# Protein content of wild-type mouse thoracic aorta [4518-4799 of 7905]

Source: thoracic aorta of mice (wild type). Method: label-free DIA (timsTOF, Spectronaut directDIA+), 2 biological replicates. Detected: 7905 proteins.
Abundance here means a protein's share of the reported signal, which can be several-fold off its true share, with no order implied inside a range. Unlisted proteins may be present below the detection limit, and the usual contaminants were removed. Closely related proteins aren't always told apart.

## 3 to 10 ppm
Aaas (Aladin) [P58742]; Abca2 (ATP-binding cassette sub-family A member 2) [A2AJ26]; Abhd11 (sn-1-specific diacylglycerol lipase ABHD11) [Q8K4F5]; Abhd4 ((Lyso)-N-acylphosphatidylethanolamine lipase) [Q8VD66]; Abhd6 (Monoacylglycerol lipase ABHD6) [Q8R2Y0]; Acsl3 (Fatty acid CoA ligase Acsl3) [Q9CZW4]; Acvr1 (Activin receptor type-1) [P37172]; Adcy3 (Adenylate cyclase type 3) [Q8VHH7]; Adgrl2 (Adhesion G protein-coupled receptor L2) [Q8JZZ7]; Ahdc1 (Transcription factor Gibbin) [Q6PAL7]; Akap7 (A-kinase anchor protein 7 isoform gamma) [Q7TN79]; Akap8l (A-kinase anchor protein 8-like) [Q9R0L7]; Akap9 (A kinase anchor protein 9) [E9QQ10]; Aldh1a2 (Retinal dehydrogenase 2) [Q62148].
Aldh3b1 (Aldehyde dehydrogenase family 3 member B1) [Q80VQ0]; Amacr (Alpha-methylacyl-CoA racemase) [O09174]; Ap1s1 (AP-1 complex subunit sigma-1A) [P61967]; Ap3s1 (AP-3 complex subunit sigma-1) [Q9DCR2]; Arb2a (Cotranscriptional regulator ARB2A) [Q3TNH5]; Arf2 (ADP-ribosylation factor 2) [A2A6T9]; Arid1b (AT-rich interaction domain 1B) [A0A338P6U8]; Atp11c (Phospholipid-transporting ATPase 11C) [Q9QZW0]; Atp2b3 (Calcium-transporting ATPase) [A2ALL9]; Atp6v0a2 (V-type proton ATPase 116 kDa subunit a 2) [P15920]; Atp7a (Copper-transporting ATPase 1) [Q64430]; Atrx (Transcriptional regulator ATRX) [Q61687]; Bbs7 (BBSome complex member BBS7) [Q8K2G4]; Bcar3 (Breast cancer anti-estrogen resistance protein 3 homolog) [Q9QZK2].
Bola1 (BolA-like protein 1) [Q9D8S9]; C1qtnf1 (Complement C1q tumor necrosis factor-related protein 1) [Q9QXP7]; C1qtnf5 (Complement C1q tumor necrosis factor-related protein 5) [Q8K479]; C1s1 (Complement C1s-1 subcomponent) [Q8CG14]; Calhm2 (Calcium homeostasis modulator protein 2) [Q8VEC4]; Ccdc51 (Mitochondrial potassium channel) [Q3URS9]; Ccdc88a (Girdin) [Q5SNZ0]; Cd68 (Macrosialin) [P31996]; Cdc40 (Pre-mRNA-processing factor 17) [Q9DC48]; Cep170 (Centrosomal protein of 170 kDa) [Q6A065]; Chd8 (Chromodomain-helicase-DNA-binding protein 8) [Q09XV5]; Chpf (Chondroitin sulfate synthase 2) [Q6IQX7]; Chst12 (Carbohydrate sulfotransferase 12) [Q99LL3]; Cldnd1 (Claudin domain-containing protein 1) [Q9CQX5].
Cnot10 (CCR4-NOT transcription complex subunit 10) [Q8BH15]; Cog3 (Conserved oligomeric Golgi complex subunit 3) [E9QL65]; Cox7a2l (Cytochrome c oxidase subunit 7A2-like, mitochondrial) [Q61387]; Cpsf3 (Cleavage and polyadenylation specificity factor subunit 3) [Q9QXK7]; Csnk1e (Casein kinase I isoform epsilon) [Q9JMK2]; Csnk1g2 (Casein kinase I isoform gamma-2) [Q8BVP5]; Ctdnep1 (CTD nuclear envelope phosphatase 1) [Q3TP92]; Ctdp1 (RNA polymerase II subunit A C-terminal domain phosphatase) [Q7TSG2]; Ctdsp1 (Carboxy-terminal domain RNA polymerase II polypeptide A small phosphatase 1) [P58466]; Cyp2s1 (Cytochrome P450 2S1) [Q9DBX6]; Cyp4b1 (Cytochrome P450 4B1) [Q64462]; Cyp51a1 (Lanosterol 14-alpha demethylase) [Q8K0C4]; Ddr1 (Epithelial discoidin domain-containing receptor 1) [Q03146]; Ddx18 (ATP-dependent RNA helicase DDX18) [Q8K363].
Dhx16 (Pre-mRNA-splicing factor ATP-dependent RNA helicase DHX16) [G3X8X0]; Dnaaf5 (Dynein axonemal assembly factor 5) [B9EJR8]; Dnajb12 (DnaJ homolog subfamily B member 12) [Q9QYI4]; Dnajc2 (DnaJ homolog subfamily C member 2) [P54103]; Dnttip2 (Deoxynucleotidyltransferase terminal-interacting protein 2) [Q8R2M2]; Ebna1bp2 (Probable rRNA-processing protein EBP2) [Q9D903]; Efhd1 (EF-hand domain-containing protein D1) [Q9D4J1]; Egfl7 (Epidermal growth factor-like protein 7) [Q9QXT5]; Eif2ak2 (Interferon-induced, double-stranded RNA-activated protein kinase) [Q03963]; Eif2d (Eukaryotic translation initiation factor 2D) [Q61211]; Eml3 (Echinoderm microtubule-associated protein-like 3) [Q8VC03]; Ensa (Alpha-endosulfine) [P60840]; Erg28 (Ergosterol biosynthetic protein 28 homolog) [Q9ERY9]; Ergic2 (Endoplasmic reticulum-Golgi intermediate compartment protein 2) [Q9CR89].
Erh (Enhancer of rudimentary homolog) [P84089]; Exosc7 (Exosome complex exonuclease RRP42) [Q9D0M0]; Fbxo3 (F-box only protein 3) [Q9DC63]; Fchsd1 (F-BAR and double SH3 domains protein 1) [Q6PFY1]; Fcn1 (Ficolin-1) [O70165]; Fibin (Fin bud initiation factor homolog) [Q9CQS3]; Fn3k (Fructosamine-3-kinase) [Q9ER35]; Foxc1 (Forkhead box protein C1) [Q61572]; Fuca1 (Tissue alpha-L-fucosidase) [Q99LJ1]; Gbp3 (Guanylate-binding protein 3) [Q61107]; Gcc1 (GRIP and coiled-coil domain-containing protein 1) [Q9D4H2]; Gigyf2 (GRB10-interacting GYF protein 2) [Q6Y7W8]; Glmp (Glycosylated lysosomal membrane protein) [Q9JHJ3]; Glt8d1 (Glycosyltransferase 8 domain-containing protein 1) [Q6NSU3].
Glt8d2 (Glycosyltransferase 8 domain-containing protein 2) [Q640P4]; Gm14744 (Predicted gene 14744) [B1AVU4]; Gmfg (Glia maturation factor) [D3YY16]; Gopc (Golgi-associated PDZ and coiled-coil motif-containing protein) [K3W4Q9]; Gpcpd1 (Glycerophosphocholine phosphodiesterase GPCPD1) [Q8C0L9]; Gpi1 (Glucose-6-phosphate isomerase 1) [A0A0U1RP97]; Grb10 (Growth factor receptor-bound protein 10) [Q60760]; Gtf3c1 (General transcription factor 3C polypeptide 1) [Q8K284]; Gtf3c2 (General transcription factor 3C polypeptide 2) [D3Z7I0]; Gtf3c3 (General transcription factor IIIC, polypeptide 3) [Q3TMP1]; Gucy1a2 (Guanylate cyclase soluble subunit alpha-2) [F8VQK3]; Gvin1 (Interferon-induced very large GTPase 1) [Q80SU7]; H2-T23 (H-2 class I histocompatibility antigen, D-37 alpha chain) [P06339]; Habp2 (Factor VII-activating protease) [Q8K0D2].
Heatr3 (HEAT repeat-containing protein 3) [Q8BQM4]; Hikeshi (Protein Hikeshi) [Q9DD02]; Hs1bp3 (HCLS1-binding protein 3) [Q3TC93]; Hspb2 (Heat shock protein beta-2) [Q99PR8]; Htra4 (Serine protease HTRA4) [A2RT60]; Htt (Huntingtin) [P42859]; Idua (Alpha-L-iduronidase) [P48441]; Ifi204 (Interferon-activable protein 204) [P0DOV2]; Ifi47 (GTP-binding protein) [Q61635]; Ighv2-9-1 (Immunoglobulin heavy variable 2-9-1) [A0A075B697]; Igkv16-104 (Immunoglobulin kappa variable 16-104) [A0A0B4J1I1]; Igkv5-48 (Immunoglobulin kappa variable 5-48) [P01642]; Igkv8-30 (Immunoglobulin kappa chain variable 8-30) [A0A140T8M3]; Impa2 (Inositol monophosphatase 2) [Q91UZ5].
Inpp5f (Phosphatidylinositide phosphatase SAC2) [Q8CDA1]; IntS13 (Integrator complex subunit 13) [Q8QZV7]; Irak4 (Interleukin-1 receptor-associated kinase 4) [Q8R4K2]; Jcad (Junctional cadherin 5-associated protein) [Q5DTX6]; Jmy (Junction-mediating and -regulatory protein) [Q9QXM1]; Kct2 (Keratinocyte-associated transmembrane protein 2) [Q8K201]; Kif21a (Kinesin-like protein KIF21A) [Q9QXL2]; Klc3 (Kinesin light chain 3) [Q91W40]; Klhl42 (Kelch-like protein 42) [Q8BFQ9]; Klhl9 (Kelch-like protein 9) [Q6ZPT1]; Ldhd (Probable D-lactate dehydrogenase, mitochondrial) [Q7TNG8]; Limd2 (LIM domain-containing protein 2) [Q8BGB5]; Lipa (Lysosomal acid lipase/cholesteryl ester hydrolase) [Q9Z0M5]; Ltn1 (E3 ubiquitin-protein ligase listerin) [Q6A009].
Lypla1 (Acyl-protein thioesterase 1) [P97823]; Mafk (Transcription factor MafK) [Q61827]; Magi1 (Membrane-associated guanylate kinase, WW and PDZ domain-containing protein 1) [Q6RHR9]; Mapkap1 (Target of rapamycin complex 2 subunit MAPKAP1) [Q8BKH7]; Mcat (Malonyl-CoA-acyl carrier protein transacylase, mitochondrial) [Q8R3F5]; Med17 (Mediator of RNA polymerase II transcription subunit 17) [Q8VCD5]; Micall1 (MICAL-like protein 1) [Q8BGT6]; Mief1 (Mitochondrial dynamics protein MID51) [Q8BGV8]; Mob3a (MOB kinase activator 3A) [Q8BSU7]; Mpdu1 (Mannose-P-dolichol utilization defect 1 protein) [Q9R0Q9]; Mpdz (Multiple PDZ domain protein) [Q8VBX6]; Mrpl11 (Large ribosomal subunit protein uL11m) [Q9CQF0]; Mrpl13 (Large ribosomal subunit protein uL13m) [Q9D1P0]; Mrpl16 (Large ribosomal subunit protein uL16m) [Q99N93].
Mrpl21 (Large ribosomal subunit protein bL21m) [Q9D1N9]; Mrpl41 (Large ribosomal subunit protein mL41) [Q9CQN7]; Mrpl47 (Large ribosomal subunit protein uL29m) [Q8K2Y7]; Mrps25 (Small ribosomal subunit protein mS25) [Q9D125]; Mrps27 (Small ribosomal subunit protein mS27) [Q8BK72]; Mrps30 (Large ribosomal subunit protein mL65) [Q9D0G0]; Mtfr1l (Mitochondrial fission regulator 1-like) [Q9CWE0]; Myoc (Myocilin) [O70624]; Naa35 (N-alpha-acetyltransferase 35, NatC auxiliary subunit) [Q6PHQ8]; Nacc1 (Nucleus accumbens-associated protein 1) [Q7TSZ8]; Nagpa (N-acetylglucosamine-1-phosphodiester alpha-N-acetylglucosaminidase) [Q8BJ48]; Napepld (N-acyl-phosphatidylethanolamine-hydrolyzing phospholipase D) [Q8BH82]; Napg (Gamma-soluble NSF attachment protein) [Q9CWZ7]; Nbea (Neurobeachin) [Q9EPN1].
Ncbp1 (Nuclear cap-binding protein subunit 1) [Q3UYV9]; Ndc1 (Nucleoporin NDC1) [Q8VCB1]; Neb (Nebulin) [A0A571BF46]; Necap1 (Adaptin ear-binding coat-associated protein 1) [Q9CR95]; Nelfcd (Negative elongation factor D) [Q922L6]; Nfatc2 (Nuclear factor of activated T-cells, cytoplasmic 2) [Q60591]; Nfkbib (NF-kappa-B inhibitor beta) [Q60778]; Nme7 (Nucleoside diphosphate kinase homolog 7) [Q9QXL8]; Notch2 (Neurogenic locus notch homolog protein 2) [O35516]; Nppa (Natriuretic peptides A) [P05125]; Nr2f2 (COUP transcription factor 2) [P43135]; Nudt18 (8-oxo-dGDP phosphatase NUDT18) [Q3U2V3]; Nup188 (Nucleoporin NUP188) [Q6ZQH8]; Olfml2a (Olfactomedin-like protein 2A) [Q8BHP7].
Opcml (Opioid binding protein/cell adhesion molecule-like) [G5E8G3]; Ormdl3 (ORM1-like protein 3) [Q9CPZ6]; Pacs2 (Phosphofurin acidic cluster sorting protein 2) [Q3V3Q7]; Pank2 (Pantothenate kinase 2, mitochondrial) [Q7M753]; Pard3 (Partitioning defective 3 homolog) [A5D6P2]; Pars2 (Probable proline--tRNA ligase, mitochondrial) [A8Y5T6]; Pcp4l1 (Purkinje cell protein 4-like protein 1) [Q6W8Q3]; Pdc (Phosducin) [Q9QW08]; Pdcd11 (Protein RRP5 homolog) [Q6NS46]; Pdgfc (Platelet-derived growth factor C) [Q8CI19]; Peak1 (Inactive tyrosine-protein kinase PEAK1) [Q69Z38]; Pgls (6-phosphogluconolactonase) [Q9CQ60]; Phaf1 (Phagosome assembly factor 1) [Q922R1]; Phf11 (PHD finger protein 11) [A6H5X4].
Phip (PH-interacting protein) [F8VQ93]; Pik3c2a (Phosphatidylinositol 4-phosphate 3-kinase C2 domain-containing subunit alpha) [Q61194]; Pip4p1 (Type 1 phosphatidylinositol 4,5-bisphosphate 4-phosphatase) [Q3TWL2]; Pip4p2 (Type 2 phosphatidylinositol 4,5-bisphosphate 4-phosphatase) [Q9CZX7]; Pnpla2 (Patatin-like phospholipase domain-containing protein 2) [Q8BJ56]; Polr1d (DNA-directed RNA polymerases I and III subunit RPAC2) [P97304]; Polr2k (DNA-directed RNA polymerases I, II, and III subunit RPABC4) [Q63871]; Pom121 (Nuclear envelope pore membrane protein POM 121) [Q8K3Z9]; Pop1 (Processing of 1, ribonuclease P/MRP family, (S. cerevisiae)) [Q8K205]; Pphln1 (Periphilin-1) [Q8K2H1]; Prcp (Lysosomal Pro-X carboxypeptidase) [Q7TMR0]; Prkab1 (5'-AMP-activated protein kinase subunit beta-1) [Q9R078]; Prkd1 (Serine/threonine-protein kinase D1) [Q62101]; Prkd2 (Serine/threonine-protein kinase D2) [Q8BZ03].
Prp4k (Serine/threonine-protein kinase PRP4 homolog) [Q61136]; Prrc2c (Protein PRRC2C) [Q3TLH4]; Ptcd3 (Small ribosomal subunit protein mS39) [Q14C51]; Ptpn12 (Tyrosine-protein phosphatase non-receptor type 12) [P35831]; Ptprf (Receptor-type tyrosine-protein phosphatase F) [A2A8L5]; Qpct (Glutaminyl-peptide cyclotransferase) [Q9CYK2]; Qtrt1 (Queuine tRNA-ribosyltransferase catalytic subunit 1) [Q9JMA2]; Rabgap1l (Rab GTPase-activating protein 1-like) [A6H6A9]; Raf1 (RAF proto-oncogene serine/threonine-protein kinase) [Q99N57]; Raph1 (Ras association (RalGDS/AF-6) and pleckstrin homology domains 1) [F2Z3U3]; Rars2 (Probable arginine--tRNA ligase, mitochondrial) [Q3U186]; Rasal2 (RAS protein activator like 2) [D3YUS5]; Rbck1 (RanBP-type and C3HC4-type zinc finger-containing protein 1) [Q9WUB0]; Rbm6 (RNA binding motif protein 6) [S4R1W5].
Rfc5 (Replication factor C subunit 5) [Q9D0F6]; Rgs7 (Regulator of G-protein signaling 7) [O54829]; Rnf2 (E3 ubiquitin-protein ligase RING2) [Q9CQJ4]; Rnf20 (E3 ubiquitin-protein ligase BRE1A) [Q5DTM8]; RTRAF (RNA transcription, translation and transport factor protein) [Q9CQE8]; Rufy2 (RUN and FYVE domain-containing protein 2) [Q8R4C2]; Sbf2 (Myotubularin-related protein 13) [E9PXF8]; Scrib (Protein scribble homolog) [Q80U72]; Scyl2 (SCY1-like protein 2) [Q8CFE4]; Serpinb9b (R86) [Q9DAV6]; Sft2d2 (Vesicle transport protein SFT2B) [Q8VD57]; Sgsh (Heparan N-sulfatase) [Q9EQ08]; Sipa1 (Signal-induced proliferation-associated protein 1) [E9Q0Y4]; Sirpa (Tyrosine-protein phosphatase non-receptor type substrate 1) [P97797].
Slain2 (SLAIN motif-containing protein 2) [Q8CI08]; Slc14a1 (Urea transporter 1) [Q8VHL0]; Slc27a3 (Long-chain fatty acid transport protein 3) [O88561]; Slc33a1 (Acetyl-coenzyme A transporter 1) [Q99J27]; Slc38a10 (Solute carrier family 38 member 10) [Q5I012]; Slc6a2 (Sodium-dependent noradrenaline transporter) [O55192]; Snx33 (Sorting nexin-33) [Q4VAA7]; Sorcs2 (VPS10 domain-containing receptor SorCS2) [Q9EPR5]; Spg21 (Maspardin) [Q9CQC8]; Sptlc1 (Serine palmitoyltransferase 1) [O35704]; Sptlc2 (Serine palmitoyltransferase 2) [P97363]; Srpk1 (SRSF protein kinase 1) [O70551]; Srsf11 (Serine and arginine-rich splicing factor 11) [E9Q6E5]; Stk10 (Serine/threonine-protein kinase 10) [O55098].
Synj1 (Synaptojanin-1) [D3Z656]; Syt1 (Synaptotagmin-1) [P46096]; Taf15 (TAF15 RNA polymerase II, TATA box binding protein (TBP)-associated factor) [Q8BQ46]; Taok2 (Serine/threonine-protein kinase TAO2) [Q6ZQ29]; Tapbpl (Tapasin-related protein) [Q8VD31]; Tatdn1 (Deoxyribonuclease TATDN1) [Q6P8M1]; Tbc1d23 (TBC1 domain family member 23) [A0A2I3BRD1]; Tbk1 (Serine/threonine-protein kinase TBK1) [Q9WUN2]; Tbxas1 (Thromboxane-A synthase) [P36423]; Tfip11 (Tuftelin-interacting protein 11) [Q9ERA6]; Tgfb1 (Transforming growth factor beta-1 proprotein) [P04202]; Tgfbr3 (Transforming growth factor beta receptor type 3) [A0A0R4J097]; Thbs2 (Thrombospondin-2) [Q03350]; Tmcc3 (Transmembrane and coiled-coil domain protein 3) [Q8R310].
Tmed8 (Protein TMED8) [Q3UHI4]; Tmem120a (Transmembrane protein 120A) [Q8C1E7]; Tmem186 (Transmembrane protein 186) [Q9CR76]; Tmem38a (Trimeric intracellular cation channel type A) [Q3TMP8]; Tmem47 (Transmembrane protein 47) [Q9JJG6]; Tnk2 (Activated CDC42 kinase 1) [A0A5F8MPC4]; Toe1 (Target of EGR1 protein 1) [Q9D2E2]; Trmt2a (tRNA (uracil-5-)-methyltransferase homolog A) [Q8BNV1]; Trrap (Transformation/transcription domain-associated protein) [A0A1D5RLL4]; Ubac1 (Ubiquitin-associated domain-containing protein 1) [Q8VDI7]; Ube2j1 (Ubiquitin-conjugating enzyme E2 J1) [Q9JJZ4]; Ube4a (Ubiquitin conjugation factor E4) [G3X9Y5]; Ubp1 (Upstream-binding protein 1) [Q811S7]; Ubr2 (E3 ubiquitin-protein ligase UBR2) [Q6WKZ8].
Uchl5 (Ubiquitin carboxyl-terminal hydrolase isozyme L5) [Q9WUP7]; Usp24 (Ubiquitin carboxyl-terminal hydrolase 24) [B1AY13]; Usp6nl (USP6 N-terminal-like protein) [Q80XC3]; Vamp2 (Vesicle-associated membrane protein 2) [P63044]; Vcpip1 (Deubiquitinating protein VCPIP1) [Q8CDG3]; Vps13d (Vacuolar protein sorting 13D) [B1ART1]; Vps41 (Vacuolar protein sorting-associated protein 41 homolog) [Q5KU39]; Vps50 (Syndetin) [Q8CI71]; Vsir (V-type immunoglobulin domain-containing suppressor of T-cell activation) [Q9D659]; Wdr43 (WD repeat-containing protein 43) [Q6ZQL4]; Wipf1 (WAS/WASL-interacting protein family member 1) [Q8K1I7]; Wnt2b (Protein Wnt-2b) [O70283]; Yif1a (Protein YIF1A) [Q91XB7]; Zbtb16 (Zinc finger and BTB domain containing 16) [Q3UQ17].
Zdhhc20 (Palmitoyltransferase ZDHHC20) [Q5Y5T1]; Zfyve21 (Zinc finger FYVE domain-containing protein 21) [Q8VCM3].